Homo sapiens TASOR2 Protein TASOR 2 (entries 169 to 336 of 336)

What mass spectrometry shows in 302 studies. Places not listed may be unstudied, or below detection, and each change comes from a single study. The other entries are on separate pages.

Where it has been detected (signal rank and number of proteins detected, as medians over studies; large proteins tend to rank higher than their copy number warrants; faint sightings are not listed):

NCI-H2030 cells — rank 5000 of 7900 (1 study)
Flp-In 293 cells — rank 4900 of 7700 (1 study)
MD55A3 cells — rank 5000 of 7700 (1 study)
iPSC-derived neurons — rank 5100 of 8200 (2 studies, 4600 to 5700)
iPSC-derived neuronal cells — rank 5000 of 7600 (1 study)
OVCAR-3 cells — rank 5300 of 8700 (2 studies, 4700 to 6000)
LP-1 cells — rank 5200 of 8100 (1 study)
OPM-2 cells — rank 5200 of 8100 (1 study)
CD34+ hematopoietic stem/progenitor cells — rank 4900 of 7000 (1 study)
COR-L24 cells — rank 5500 of 8500 (1 study)
BLM cells — rank 5300 of 7700 (1 study)
1BR3-hTERT cells — rank 5200 of 7400 (1 study)
kidney tubular epithelial cells — rank 5800 of 9200 (1 study)
SK-MEL-2 cells — rank 5600 of 8000 (1 study)
LPS141 cells — rank 5600 of 8200 (1 study)
PC-3 cells — rank 6100 of 9000 (1 study)
NCI-H660 cells — rank 6500 of 9500 (1 study)
colorectal tumor — rank 6900 of 10000 (1 study)

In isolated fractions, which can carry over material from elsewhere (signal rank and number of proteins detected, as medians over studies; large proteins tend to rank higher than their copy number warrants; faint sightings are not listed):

Huh7 cells, nucleus — rank 240 of 4200 (1 study)
RPE1 cells, chromatin — rank 410 of 4600 (1 study)
HEK293 cells, chromatin — rank 730 of 4500 (1 study)
THP-1 macrophages, lipid droplets — rank 450 of 1600 (1 study)
iPSC-derived cardiac fibroblast matrix, decellularized extracellular matrix — rank 1100 of 5700 (1 study)
cerebral cortex, microvessels — rank 1300 of 6100 (1 study)
HEK293F cells, nucleus — rank 1300 of 5100 (1 study)

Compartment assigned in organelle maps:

chromatin — U2OS cells, A549 cells
nucleus — U2OS cells, HEK293 cells, iNeurons

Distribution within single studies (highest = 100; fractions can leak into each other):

HCC1569 cells 100, MCF7 cells 69, HCC1187 cells 62, LCC2 cells 58, down to HCC1937 cells 45
HCC2157 cells 100, HCC1599 cells 91, SUM185PE cells 73, MDA-MB-453 cells 64, down to HCC1937 cells 52
RKO cells 100, HT-29 cells 53, induced pluripotent stem cells 40
KYSE-270 cells 100, SU.86.86 cells 17, TT cells 14, COR-L24 cells 8
induced pluripotent stem cells 100, iPSC-derived endothelial cells 40, HUVEC 25
HCT116 cells 100, HEK293T cells 76, U2OS cells 54, RPE1 cells 41
fractions of neural stem cells: nucleus 100, whole 16, cytosol 8

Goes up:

human 22Rv1 prostate cancer cells vs human RWPE-1 benign prostate epithelial cells | 22Rv1 prostate cancer cells vs benign RWPE-1 cells, both in MEM | 1.8-fold (n=3)
primary B cells isolated from human peripheral blood and cultured | EBV infection (2 days) vs uninfected | 1.7-fold (n=3)
primary B cells isolated from human peripheral blood and cultured | EBV infection (4 days) vs uninfected | 1.4-fold (n=3)
human HEK293 cells grown on galactose medium | HA-tagged Orf9b expression vs mock, in wild-type cells | quantified only in WT Orf9b (n=4)
human HEK293T cells | chronic heat stress 39 °C for 1 day vs 37 °C, wild type | 1.8-fold (n=3)
human HEK293T cells | cPDS vs untreated | 1.9-fold (n=5)
human HEK293T cells | MG132 vs DMSO in complete medium | 2.1-fold (n=4)
human HFFF-TERT fibroblasts | MG132 (from 2 h after infection) vs no MG132, in vaccinia virus infection at 12 h | 1.3-fold (n=3)
human induced pluripotent stem cells 201B7 vs human dermal fibroblasts HDF1388 in culture | iPSC 201B7 vs parental dermal fibroblasts | 2-fold (n=3)
human Ff-I01 iPSCs differentiated into hepatocyte-like cells in 2D culture | day 11 of differentiation vs day 0 iPSCs | 1.4-fold (n=3)
human WaGa Merkel cell carcinoma cells | TA shRNA knockdown vs no knockdown, both with doxycycline for 9 days | 1.7-fold (n=3)

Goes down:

human 22Rv1 prostate cancer cells | PeS-9 (4 µM, 48 h) vs DMSO vehicle | 2.7-fold (n=3)
human A375 melanoma cells | vemurafenib (24 h) vs untreated | 1.8-fold (n=3)
human BT474 breast cancer cells | 20 µM E2 vs untreated | 1.7-fold (n=4)
human Calu-3 cells | SARS-CoV-2 infection (24 h) vs mock | 1.4-fold (n=3)
10-week cortical organoids differentiated from human induced pluripotent stem cells vs human induced pluripotent stem cells (UCLiOO017-A-1 line) | cortical organoids (IDMA medium) vs undifferentiated iPSCs | quantified only in iPSC (n=3)
human HEK293T cells | HBO1 overexpression vs empty vector | quantified only in vector control (n=3)
human HEK293T cells | chronic heat stress 39 °C for 4 days vs 37 °C, Hsp90α knockout | 1.7-fold (n=3)
human HEK293T cells | chronic heat stress 39 °C for 4 days vs 37 °C, Hsp90β knockout | 1.7-fold (n=3)
human HEK293T cells | cysteine-free medium vs complete medium (24 h) | 1.9-fold (n=4)
human HFFF-TERT telomerase-immortalised foreskin fibroblasts | MVA infection with cytosine arabinoside (18 h) vs mock-infected | 1.5-fold (n=2)
proliferative early-passage human IMR90 lung fibroblasts | Inflachromene (5 days) vs untreated | 2.3-fold (n=3)
proliferative early-passage human IMR90 lung fibroblasts | DMAG-17 (3 days) vs untreated | 1.6-fold (n=3)
proliferative early-passage human IMR90 lung fibroblasts | serum starvation (0.01% FBS, 1 day) vs complete medium | 1.7-fold (n=3)
H9 human embryonic stem cells differentiating into induced neurons by NGN2 induction | day 1 vs day 0 of neuronal differentiation | 1.6-fold (n=2)
H9 human embryonic stem cells differentiating into induced neurons by NGN2 induction | day 2 vs day 0 of neuronal differentiation | 1.7-fold (n=2)
H9 human embryonic stem cells differentiating into induced neurons by NGN2 induction | day 4 vs day 0 of neuronal differentiation | 1.5-fold (n=2)
H9 human embryonic stem cells differentiating into induced neurons by NGN2 induction | day 6 vs day 0 of neuronal differentiation | 1.7-fold (n=2); this study has 3 more such comparisons
human iPSC-derived cells carrying doxycycline-inducible NGN2, cultured feeder-free | day 7 of neuronal induction vs undifferentiated iPSCs | 2.8-fold (n=3)
human iPSC-derived cells carrying doxycycline-inducible NGN2, cultured feeder-free | day 14 of neuronal induction vs undifferentiated iPSCs | 2.6-fold (n=3)
human iPSC-derived endothelial cells vs human induced pluripotent stem cells | iPSC-derived endothelial cells (day 21) vs undifferentiated iPSCs | 2.3-fold (n=3)
human KOLF2.1J iPSCs differentiated into neurons in culture | day 7 of neuronal differentiation vs undifferentiated iPSCs | 1.7-fold (n=5)
human KOLF2.1J iPSCs differentiated into neurons in culture | day 10 of neuronal differentiation vs undifferentiated iPSCs | 2.3-fold (n=5)
human KOLF2.1J iPSCs differentiated into neurons in culture | day 14 of neuronal differentiation vs undifferentiated iPSCs | 2.8-fold (n=5)
human KOLF2.1J iPSCs differentiated into neurons in culture | day 21 of neuronal differentiation vs undifferentiated iPSCs | 3.6-fold (n=5)
human KOLF2.1J iPSCs differentiated into neurons in culture | day 28 of neuronal differentiation vs undifferentiated iPSCs | 3.2-fold (n=5)
human Ff-I01 iPSCs differentiated into hepatocyte-like cells in 2D culture | day 21 of differentiation vs day 0 iPSCs | 1.6-fold (n=3)
human LNCaP prostate cancer cells vs human RWPE-1 benign prostate epithelial cells | LNCaP prostate cancer cells vs benign RWPE-1 cells, both in MEM | 1.6-fold (n=3)
human LNCaP cells grown in charcoal-stripped serum medium | 10 nM R1881 vs ethanol vehicle | 2.3-fold (n=3)
human MDA-MB-231 breast cancer cells | palbociclib (7 days) vs DMSO, in serum-containing medium | 1.6-fold (n=2)
human MDA-MB-231 breast cancer cells | palbociclib (7 days) vs DMSO, serum-free medium for the last 24 h | 1.5-fold (n=3)
human PANC-1 pancreatic cancer cells | RMC-7977 (168 h) vs DMSO | 1.8-fold (n=3)
human PaTu-8988T pancreatic cancer cells | 5 uM brequinar (24 h) vs DMSO | 1.4-fold (n=3)
human PC3 prostate cancer cells vs human RWPE-1 benign prostate epithelial cells | PC3 prostate cancer cells vs benign RWPE-1 cells, both in MEM | 1.8-fold (n=3)
human ReNcell neural stem cells differentiated into neurons | day 3 vs day 0 of neuronal induction, 2D culture | 1.4-fold (n=2)
human ReNcell neural stem cells differentiated into neurons | day 8 vs day 0 of neuronal induction, 2D culture | 1.5-fold (n=2)
human ReNcell neural stem cells differentiated into neurons | day 18 vs day 0 of neuronal induction, 2D culture | 1.5-fold (n=2)
human ReNcell neural stem cells differentiated into neurons | day 8 vs day 0 of neuronal induction, 3D culture | 1.3-fold (n=2)
human SEM B-cell acute lymphoblastic leukemia cells carrying an auxin-inducible degron on CTCF | CTCF degradation by IAA (48 h) vs untreated | 1.4-fold (n=3)
in vitro differentiated human SGBS adipocytes | 10 µM TBBPA vs DMSO (4 days) | 2.2-fold (n=4)
human SH-SY5Y neuroblastoma cells | differentiated vs undifferentiated, wild type | 1.6-fold (n=3)
human SW1222 colorectal cancer cells | hypoxia vs normoxia, both at pH 6.4 | 1.9-fold (n=3)
human naive pluripotent stem cells differentiated in 2D culture toward trophectoderm | 2% DMSO vs N2B27 medium without DMSO | 1.6-fold
human WI-38 fibroblast cells | aging vs control | 2.7-fold

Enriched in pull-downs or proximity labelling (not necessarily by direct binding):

anti-HA pull-downs of lysate from human BT549 breast cancer cells | HA-Ub-PA probe pull-down vs no-probe control | 2.9-fold (n=2)
anti-FLAG pull-downs from human DU145 cells | SpCas9-Flag pull-down vs negative control pull-down | quantified only in SpCas9-Flag (n=3)
engineered vascular tissues (fibrin-based 3D hydrogels) from primary human aortic smooth muscle cells, deglycosylated | guanidine-extracted ECM-enriched fraction vs tissue lysis buffer soluble fraction | 7.1-fold (n=7)
streptavidin BioID pull-downs from human HEK293 T-REx Flp-In cells | BirA*-ALKBH5 pull-down vs BirA* alone | quantified only in ALKBH5 bait (n=3)
streptavidin BioID pull-downs from human HEK293 T-REx Flp-In cells | METTL3-BirA* (C-terminal) pull-down vs BirA* alone | 2.2-fold (n=4)
streptavidin BioID pull-downs from human HEK293 T-REx Flp-In cells | METTL3-BirA* (C-terminal) pull-down vs NLS-BirA* | 2.1-fold (n=4)
streptavidin BioID pull-downs from human HEK293 T-REx Flp-In cells | BirA*-METTL3 (N-terminal) pull-down vs BirA* alone | 2.3-fold (n=4)
streptavidin BioID pull-downs from human HEK293 T-REx Flp-In cells | BirA*-METTL3 (N-terminal) pull-down vs NLS-BirA* | 2.5-fold (n=4)
streptavidin pull-downs of biotinylated proteins from human HAP1 cells | TurboID-PARP7 pull-down vs parental cells without TurboID | 76-fold (n=3)
anti-HA pull-downs from formaldehyde-crosslinked human HAP1 cells | SRBD1-HA pull-down vs parental cells without HA tag | 2.3-fold (n=4)
anti-IGF2BP3 or control IgG immunoprecipitates from human HCT116 cells | anti-IGF2BP3 pull-down vs control IgG, DMSO vehicle | 28-fold (n=3)
anti-IGF2BP3 or control IgG immunoprecipitates from human HCT116 cells | anti-IGF2BP3 pull-down with RNase wash vs control IgG, DMSO vehicle | 55-fold (n=3)
streptavidin pull-downs from human HEK293 cells | tLT330-BirA*Flag pull-down vs BirA*Flag alone | 3.8-fold (n=3)
streptavidin pull-downs from human HEK293T cells transiently expressing BirA* fusion proteins | BirA*-CoREST1 pull-down vs BirA*-NLS | 3-fold (n=3)
streptavidin pull-downs of biotinylated proteins from human HEK293T cells expressing miniTurbo fusions | ZNF746 miniTurbo pull-down (DMSO) vs NLS-miniTurbo control | 4-fold (n=3)
streptavidin pull-downs of biotinylated proteins from live human HEK293T cells expressing APEX2 constructs | APEX2-lamin A fusion vs free APEX2 | 2.7-fold (n=4)
streptavidin pull-downs after antibody-targeted ProtA-Turbo biotinylation in human MCF7 cells | H3K9me3-targeted ProtA-Turbo vs IgG-targeted control | 5-fold (n=3)
streptavidin pull-downs of biotinylated proteins from human MRC-5/hTERT lung fibroblasts expressing TurboID fusions | IRF9-TurboID vs TurboID-GFP, both with IFN-α2 for 20 min | 14-fold (n=3)
streptavidin pull-downs of biotinylated proteins from human MRC-5/hTERT lung fibroblasts expressing TurboID fusions | TYK2-TurboID vs TurboID-GFP-NES, no IFN-α2 | quantified only in TYK2 0 min (n=3)
streptavidin pull-downs of biotinylated proteins from human MRC-5/hTERT lung fibroblasts expressing TurboID fusions | TYK2-TurboID vs TurboID-GFP-NES, both with IFN-α2 for 20 min | quantified only in TYK2 20 min (n=3)
streptavidin pull-downs of biotinylated proteins from human MRC-5/hTERT lung fibroblasts expressing TurboID fusions | TYK2-TurboID vs TurboID-GFP-NES, both with IFN-α2 for 120 min | quantified only in TYK2 120 min (n=3)
human NCI-H69 small cell lung cancer cells | EZH2 ProtA-TurboID vs IgG control, after DMSO | 3.5-fold (n=3)
RIME pull-downs from human OCI-Ly7 lymphoma cells | anti-BCOR pull-down vs rabbit IgG, DMSO-treated cells | quantified only in BCOR DMSO (n=4)
streptavidin pull-downs from human RPMI8226 cells expressing TurboID-CSN5 | TurboID-CSN5 with biotin vs without biotin | 5.5-fold (n=3)
streptavidin pull-downs from human U2OS cells expressing myc-BirA* constructs | myc-BirA*-TLE1 proximity labelling vs myc-BirA* alone | 3.2-fold (n=2)
immunoprecipitates from human U2OS cells | anti-SUMO2/3 IP vs control IgG IP, in wild-type cells | quantified only in WT SUMO2/3 IP (n=3)
immunoprecipitates from human U2OS cells | anti-SUMO2/3 IP vs control IgG IP, in SENP3 knockout cells | quantified only in KO SUMO2/3 IP (n=3)
streptavidin pull-downs after antibody-targeted ProtA-Turbo biotinylation in human U937 cells | H3K9me3-targeted ProtA-Turbo vs IgG-targeted control | 8.5-fold (n=3)

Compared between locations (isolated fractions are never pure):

Homo sapiens CD4+ T cells | nucleus vs cytosol, resting cells | 4.9-fold higher (n=3)
Homo sapiens | fibroblasts vs iPSCs | 1.6-fold lower (n=3)
Homo sapiens foreskin fibroblasts | nuclear vs cytoplasmic fraction, mock-infected | 5.2-fold higher (n=3)
Homo sapiens HEK293F cells | nuclear fraction vs cytoplasmic fraction | quantified only in nucleus input (n=4)
Homo sapiens | HT-29 cells vs iPSCs | 1.3-fold higher (n=3)
Homo sapiens | HUVECs vs iPSCs | 4-fold lower (n=3)
human neural stem cells | nucleus vs whole cell input | 6-fold higher (n=4)
human neural stem cells | nucleus vs cytosol | 9.8-fold higher (n=4)
Homo sapiens | RKO cells vs iPSCs | 2.5-fold higher (n=3)

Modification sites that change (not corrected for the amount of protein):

K490 acetylation (Q5VWN6): human HAP1 cells | HDAC3 knockout with catalytically inactive HDAC3 vs wild type | 1.3-fold higher (n=3)
S1025 phosphorylation (Q5VWN6): human cardiac myocytes (HCM) in culture | 10% serum (10 min) vs untreated | 1.7-fold lower (n=4)
S1025 phosphorylation (Q5VWN6): human OVCAR5 ovarian cancer cells | cisplatin for 24 h vs untreated, V5-CT45 cells | 2.1-fold lower (n=4)
S1087 phosphorylation (Q5VWN6): human MIA PaCa-2 pancreatic cancer cells | MRTX1257 (24 h) vs DMSO | 1.4-fold lower (n=4)
S1087 phosphorylation (Q5VWN6): human RPE1 epithelial cells | DYRK1B-SFB overexpression (doxycycline, 36 h) vs DYRK1B control line | 1.4-fold lower (n=2)
S1172 phosphorylation (Q5VWN6): human cardiac myocytes (HCM) in culture | 10% serum (10 min) vs untreated | 2.3-fold higher (n=4)
S1220 phosphorylation (Q5VWN6): human cardiac myocytes (HCM) in culture | 10% serum (10 min) vs untreated | 4.4-fold lower (n=4)
S1220 phosphorylation (Q5VWN6): human ML-1 cells | 10% serum (10 min) vs untreated | 1.5-fold higher (n=4)
S1541 phosphorylation (Q5VWN6): human NCI-H358 lung cancer cells | MRTX1257 (24 h) vs DMSO | 1.6-fold lower (n=4)
S1541 phosphorylation (Q5VWN6): human HaCaT cells | 10% serum (10 min) vs untreated | 12-fold lower (n=4)
S1541 phosphorylation (Q5VWN6): human MIA PaCa-2 pancreatic cancer cells | MRTX1257 (24 h) vs DMSO | 1.8-fold lower (n=4)
S1541 phosphorylation (Q5VWN6): human OVCAR5 ovarian cancer cells | cisplatin for 24 h vs untreated, V5 control cells | 1.7-fold lower (n=4)
S1541 phosphorylation (Q5VWN6): human RPE1 epithelial cells | DYRK1B-SFB overexpression (doxycycline, 36 h) vs DYRK1B control line | 3.1-fold lower (n=2)
S1541 phosphorylation (Q5VWN6): human SW837 colorectal cancer cells | MRTX1257 (24 h) vs DMSO | 1.7-fold lower (n=4)
S1848 phosphorylation (Q5VWN6): human HaCaT cells | 10% serum (10 min) vs untreated | 9.5-fold higher (n=4)
S1848 phosphorylation (Q5VWN6): human RPE1 epithelial cells | DYRK1B-SFB overexpression (doxycycline, 36 h) vs DYRK1B control line | 1.4-fold higher (n=2)
S1848 phosphorylation (Q5VWN6): human RPE-1 retinal pigment epithelial cells | DYRK1A(WT)-SFB overexpression vs parental | 1.5-fold lower (n=4)
S2009 phosphorylation (Q5VWN6): human MIA PaCa-2 pancreatic cancer cells | MRTX1257 (24 h) vs DMSO | 1.6-fold lower (n=4)
S2009 phosphorylation (Q5VWN6): human OVCAR5 ovarian cancer cells | cisplatin for 24 h vs untreated, V5 control cells | 1.7-fold lower (n=4)
S2009 phosphorylation (Q5VWN6): human OVCAR5 ovarian cancer cells | cisplatin for 24 h vs untreated, V5-CT45 cells | 1.9-fold lower (n=4)
S2037 phosphorylation (Q5VWN6): human DLD-1 cells | 10% serum (10 min) vs untreated | 1.5-fold higher (n=4)
S2037 phosphorylation (Q5VWN6): human RPE1 epithelial cells | DYRK1B-SFB overexpression (doxycycline, 36 h) vs DYRK1B control line | 1.6-fold lower (n=2)
S2037 phosphorylation (Q5VWN6): differentiated human SGBS adipocytes at day 12 | 2 µM rosiglitazone vs solvent control | 2.1-fold lower (n=4)
S2037 phosphorylation (Q5VWN6): differentiated human SGBS adipocytes at day 12 vs human SGBS preadipocytes | differentiated adipocytes (solvent) vs preadipocytes | 3.6-fold higher (n=4)
S219 phosphorylation (Q5VWN6): human BL-2 Burkitt lymphoma cells | 30 min anti-IgM stimulation vs unstimulated, both with DMSO solvent | 1.6-fold higher (n=2)
S219 phosphorylation (Q5VWN6): human D425 medulloblastoma cells | Prostetin (250 nM, 1 h) vs DMSO, both stimulated with bFGF | 1.3-fold higher (n=3)
S219 phosphorylation (Q5VWN6): human HCT116 cells | Salmonella infection (30 min) vs uninfected | 1.9-fold higher (n=3)
S340 phosphorylation (Q5VWN6): human HCT116 cells | Salmonella infection (2 h) vs uninfected | 1.8-fold lower (n=3)
S340 phosphorylation (Q5VWN6): human MIA PaCa-2 pancreatic cancer cells | MRTX1257 (24 h) vs DMSO | 1.7-fold lower (n=4)
S340 phosphorylation (Q5VWN6): human RPE-1 retinal pigment epithelial cells | DYRK1A(WT)-SFB overexpression vs parental | 2-fold lower (n=4)
S340 phosphorylation (Q5VWN6): human RPE-1 retinal pigment epithelial cells | kinase-dead DYRK1A(K188R)-SFB vs wild-type DYRK1A-SFB overexpression | 2-fold higher (n=4)
S384 phosphorylation (Q5VWN6): human BL-2 Burkitt lymphoma cells | 30 min anti-IgM stimulation vs unstimulated, both with DMSO solvent | 2.2-fold lower (n=2)
S384 phosphorylation (Q5VWN6): human MIA PaCa-2 pancreatic cancer cells | MRTX1257 (24 h) vs DMSO | 1.6-fold lower (n=4)
S675 phosphorylation (Q5VWN6): human BL-2 Burkitt lymphoma cells | 30 min anti-IgM stimulation vs unstimulated, both with DMSO solvent | 1.5-fold higher (n=2)
S675 phosphorylation (Q5VWN6): human BT-474 cells | 10% serum (10 min) vs untreated | 2.3-fold higher (n=4)
S675 phosphorylation (Q5VWN6): human cardiac myocytes (HCM) in culture | 10% serum (10 min) vs untreated | 5.9-fold higher (n=4)
S675 phosphorylation (Q5VWN6): human DLD-1 cells | 10% serum (10 min) vs untreated | 4.9-fold higher (n=4)
S675 phosphorylation (Q5VWN6): human ML-1 cells | 10% serum (10 min) vs untreated | 4.3-fold higher (n=4)
S685 phosphorylation (Q5VWN6): human MIA PaCa-2 pancreatic cancer cells | MRTX1257 (24 h) vs DMSO | 1.3-fold lower (n=4)
T2011 phosphorylation (Q5VWN6): human BT-474 cells | 10% serum (10 min) vs untreated | 12-fold higher (n=4)
T2011 phosphorylation (Q5VWN6): human ML-1 cells | 10% serum (10 min) vs untreated | 40-fold lower (n=4)
T2011 phosphorylation (Q5VWN6): human RPE1 epithelial cells | DYRK1B-SFB overexpression (doxycycline, 36 h) vs DYRK1B control line | 1.9-fold higher (n=2)
T2011 phosphorylation (Q5VWN6): human SU-DHL-4 cells | additional 10% serum (10 min) vs untreated | 94-fold higher (n=4)